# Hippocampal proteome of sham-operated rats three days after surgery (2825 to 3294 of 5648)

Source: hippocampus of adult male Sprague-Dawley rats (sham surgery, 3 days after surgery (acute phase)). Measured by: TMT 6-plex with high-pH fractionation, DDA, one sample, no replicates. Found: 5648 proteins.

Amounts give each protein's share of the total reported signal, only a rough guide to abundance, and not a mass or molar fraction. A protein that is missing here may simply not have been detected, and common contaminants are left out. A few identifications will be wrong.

gene	abundance (ppm)
Sec62	65
Nup58	65
Ddi2	65
Xdh	65
Mtres1	65
Igf2r	65
Snrpf	65
A0A0G2JUM8	65
Ppp6r1	65
Derl1	65
Rab13	65
Pnpt1	65
Nwd2	65
Hnrnph3	65
Lsm6	65
Mark4	64
Usp39	64
Ide	64
Ankrd17	64
Gc	64
Gucy1a2	64
A2m	64
Hsd11b1	64
Timm10	64
A0A0G2JZ56	64
Adcyap1r1	64
Hcfc1	64
Mrpl21	64
Tagln2	64
Rbm17	64
Yjefn3	64
Bok	64
Lhpp	64
Exoc6b	64
Fam171b	64
Atp6v0c	64
Ube4a	64
Mrpl45	64
Ndufb4	64
Ctsa	64
Grhpr	64
Rbp1	64
Unc45a	64
Mrps26	64
Asns	64
Ptp4a2	64
Becn1	64
Sh3bgrl2	64
Tra2a	64
Uchl3	64
Rrm2b	64
Naa35	64
Lpar1	63
Ppif	63
Kctd4	63
Diaph1	63
Katnb1	63
C2cd4c	63
Nid2	63
Hist3h2bb	63
Hdhd2	63
Hmga1	63
Ppp1r12b	63
Ergic3	63
Itgb1	63
Maged2	63
Ppp2r5b	63
Nrbp2	63
Ccdc124	63
Bsdc1	63
Bcat1	63
Tnpo3	63
Cspg5	63
Clpx	63
Fcsk	63
Kpna4	63
Plekho2	62
Gng10	62
Smap1	62
Setd3	62
Vamp1	62
Lama2	62
Dkc1	62
Copz1	62
Naga	62
P11517	62
Cyp51a1	62
Mdp1	62
Triap1	62
Abhd4	62
Kif21b	62
Pmch	62
Ccdc92	62
Sult4a1	62
Tmem245	62
Efl1	62
H2afy2	62
Edil3	62
Mvb12b	61
Tmem201	61
Thsd7a	61
Gclm	61
Bckdhb	61
Vps28	61
Lama4	61
Hccs	61
Des	61
Taf15	61
Dzip3	61
Tmem160	61
Stat3	61
Arl6	61
Eloc	61
Grpel1	61
Arap1	61
Glb1	61
Csnk1d	61
Abracl	61
Anks1a	61
Pam16	61
Prodh	61
Gnpda1	61
Tpbg	61
Sub1	61
Cmbl	61
Ap1s1	61
Kcnj10	61
Sdc4	61
Ptdss1	61
Mien1	61
Lias	61
Daam2	60
Arsb	60
Stat2	60
Pik3c3	60
Acbd3	60
Tesc	60
Prpf6	60
Poldip2	60
Mt3	60
Hdac4	60
Sema4a	60
Golm2	60
Pik3cb	60
Mllt11	60
Isca2	60
Wnk2	60
Igsf1	60
Pcyox1l	60
Fam185a	60
Clptm1	60
Commd10	60
Zw10	60
Aamdc	60
Stk25	60
Ryr3	60
Hexa	60
Nhlrc2	59
Plcd1	59
Slc43a2	59
Eml5	59
Cstb	59
Smarca5	59
Pnkd	59
Cpt1c	59
Akap7	59
A0A0G2JTW1	59
Srsf2	59
Myo5b	59
Map2k2	59
Iglon5	59
Uchl5	59
Fuca1	59
Abhd12	59
Bub3	59
Vps16	59
Rpl37a	59
Niban2	59
Cmc4	59
Stk38l	59
Arhgef18	58
Rab9b	58
Raph1	58
Fbll1	58
Cpne9	58
Rnf114	58
Magi1	58
Tmem214	58
Cog7	58
Sdc2	58
Cdk5rap3	58
Mrpl49	58
Ranbp10	58
Usp19	58
Ndrg1	58
Pyroxd2	58
Kirrel3	58
Psd	58
Rwdd1	58
Wrnip1	58
Trip11	58
Slitrk5	58
Rpl29	58
Anp32b	58
Crip1	57
Fkbp5	57
Rras	57
Arsa	57
Cc2d1b	57
Rragc	57
Abcb10	57
Mical1	57
Mbd3	57
Cnpy2	57
Dpm1	57
Hmgn2	57
Fmr1	57
Strbp	57
Pon2	57
Sat2	57
Ccs	57
Bcas3	57
Rimbp2	57
Epb41l5	57
Tmed2	57
Pdcl3	57
Rdh11	57
Zmpste24	57
Clip3	57
Hspa14	57
Fn1	57
Nfu1	57
Slc30a1	57
Cul9	56
Adcy1	56
Flad1	56
Ube2f	56
Ciapin1	56
Ppip5k1	56
Igsf21	56
Ranbp6	56
Ndufaf5	56
Slc25a18	56
Ggct	56
Cdh11	56
Jpt2	56
Sparc	56
Mlc1	56
Strn3	56
Hp	56
Tmco1	56
Chga	56
Rbm8a	56
Abhd17a	56
Pi4k2a	56
Sdsl	56
Abl2	56
Cald1	56
Fnbp1l	56
Slc17a6	56
Fxn	56
Rasgef1a	55
Crppa	55
Lrrc8b	55
Rnmt	55
Rab33a	55
Mrps35	55
Rock1	55
Elfn2	55
Lars2	55
Oscp1	55
Adgrb2	55
Itfg1	55
Hdac2	55
Rhot2	55
Ufc1	55
Kif5a	55
Matk	55
Agps	55
Mlf2	55
Nrbp1	55
Nrbf2	55
Spast	55
Upf2	55
Cox15	55
Prp4k	55
Asap2	54
Washc1	54
Nme7	54
Abcc1	54
Atg9a	54
Sec16a	54
Pfdn4	54
Ssr1	54
Ghitm	54
Ppp2r2d	54
Txndc5	54
Map4k5	54
Atat1	54
Mpdz	54
Pdk1	54
Wbp11	54
Mtap	54
Cul7	54
Ppih	54
Nrip3	54
Hmgcl	54
Diras1	54
Sdk2	54
Porcn	54
Spata2L	54
Pcm1	54
Dnajc19	54
Kcnip2	54
Ubr3	54
Ube2v2	54
Prps2	54
Dusp19	54
Rbm26	54
Uqcc1	53
Snx7	53
Slc5a7	53
Apc2	53
Pigt	53
Clcc1	53
Ube2j1	53
Syn3	53
Srpk2	53
Rps6ka1	53
Pgm5	53
Snx18	53
Dpm3	53
Lrfn3	53
Vti1a	53
Ufl1	53
Ppp1r11	53
Tnfaip8l3	53
Csnk1a1	53
Araf	53
Gcdh	53
Rln3	53
Bud31	52
Gab1	52
Mtfp1	52
Stag2	52
Slc25a51	52
Ubtf	52
Pik3c2a	52
Slc12a9	52
Mpc2	52
Cers1	52
Inpp5f	52
Lrba	52
Adprs	52
RragB	52
Syt5	52
Kyat1	52
Map4k3	52
Hspbp1	52
Irgq	52
Arrb1	52
Mfsd4a	52
Stk39	52
Lman2	52
Cdc5l	52
Itpa	52
Pex16	52
Chmp2a	52
Lman2l	52
Coq10a	52
Speg	52
Traf3	52
Ap3s1	52
Col4a5	52
Snrpd2	51
Bmpr2	51
Col1a1	51
Arf4	51
Pdxdc1	51
Cbl	51
Xpr1	51
Ephb6	51
Dr1	51
Ssrp1	51
Lamtor1	51
Dcps	51
Gsk3a	51
Tmem65	51
Ston2	51
Ufm1	51
Crtc1	51
Col1a2	51
Adpgk	51
Golga5	51
Ap3m2	51
Myo1c	51
Htra2	51
Camsap3	50
Lrrfip1	50
Galnt2	50
Cherp	50
Trip12	50
Gsdmd	50
Rad50	50
Ociad2	50
Itch	50
Cmtm5	50
Cpne3	50
Ehd4	50
Slc7a8	50
Pdp1	50
Syvn1	50
Ncoa7	50
Usp32	50
Ppp1r18	50
Jakmip3	50
Fbxl15	50
Myo1e	50
Hecw2	50
Mras	50
Vldlr	50
Xkr4	50
Scly	50
Rasgrp1	50
Aldh1a1	50
Lypla1	49
Eif2b3	49
Acaa1a/Acaa1b	49
Prpf3	49
Akr1e2	49
Agtpbp1	49
Nfib	49
Aig1	49
Ank1	49
Slc25a36	49
Ube2k	49
Stim1	49
Plekhd1	49
Timm21	49
Nck2	49
Nup50	49
Sh2d5	49
Atg5	49
Tmf1	49
Mapk10	49
Dhrs7b	49
Ncstn	49
Sgtb	49
Upp1	49
Gfus	49
Celf1	49
Arfgap3	49
LOC500183	49
Pptc7	49
Pcdh17	49
Ctif	49
Mlycd	49
Hint3	49
Pds5b	49
Rabgef1	48
Chmp1b2	48
Fen1	48
Trpc4	48
Wdr24	48
Lpgat1l1	48
Nfia	48
Dtd2	48
Hdac1	48
Gad1	48
Kcnj6	48